Sensory transduction protein LytT (lytT) in Bacillus subtilis

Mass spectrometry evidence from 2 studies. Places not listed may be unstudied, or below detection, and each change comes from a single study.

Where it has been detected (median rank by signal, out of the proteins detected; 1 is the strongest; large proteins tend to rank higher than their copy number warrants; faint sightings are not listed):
• pellicle biofilm: no. 1100 of 2500 (1 study)

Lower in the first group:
• Bacillus subtilis PY79 cells with clean deletion of rsbRA-rsbS and all other stressosome components | 3% ethanol (60 min) vs untreated, in stressosome deletion strain | 1.8x (n=3)
• pellicle biofilm of Bacillus subtilis NCIB 3610 | 32 h vs 8 h of biofilm growth | 2.9x (n=3)